Itga4 – Integrin alpha-4 in Rattus norvegicus

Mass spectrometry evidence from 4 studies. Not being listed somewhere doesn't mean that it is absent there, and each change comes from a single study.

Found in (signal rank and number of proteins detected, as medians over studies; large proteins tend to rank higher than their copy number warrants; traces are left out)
NR8383 cells	#2100 of 6000 (1 study)
cardiac fibroblasts	#1800 of 2800 (1 study)

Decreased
liver microsomal fraction of adult male Wistar rats; morphine (10 mg/kg daily, 10 days) vs saline control: 2.1-fold (n=3)
rat alveolar macrophage NR8383 cells; iE-DAP (24 h) vs untreated: 2-fold (n=4)

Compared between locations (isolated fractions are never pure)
Rattus norvegicus; cardiac fibroblasts vs cardiomyocytes: quantified only in fibroblasts (n=3)

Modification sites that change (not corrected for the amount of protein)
S1025 phosphorylation (D3ZMQ3): rat cardiac cells in an in vitro model of myocardial hypertrophy and fibrosis; myocardial hypertrophy and fibrosis model vs control: 1.6-fold higher (n=3)